mqo2 (Probable malate:quinone oxidoreductase 2) in Pseudomonas aeruginosa

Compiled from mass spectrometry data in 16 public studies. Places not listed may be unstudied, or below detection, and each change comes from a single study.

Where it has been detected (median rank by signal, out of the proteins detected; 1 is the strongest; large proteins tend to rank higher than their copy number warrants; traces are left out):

- cultured cells (Pseudomonas aeruginosa with Pseudomonas phage WCHPA-P1): #120 of 3400 (1 study)
- cultured cells (Pseudomonas aeruginosa with Pseudomonas phage phiKZ): #360 of 3000 (2 studies, 290 to 420)
- cultured cells: #340 of 2500 (12 studies, middle half 290 to 430)
- intracellular in epithelial cells (Pseudomonas aeruginosa with Homo sapiens): #850 of 4200 (1 study)

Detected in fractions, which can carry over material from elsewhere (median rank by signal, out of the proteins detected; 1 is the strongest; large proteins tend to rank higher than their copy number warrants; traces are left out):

- cultured cells, membranes: #280 of 3600 (1 study)
- cultured cells, soluble fraction: #540 of 2200 (1 study)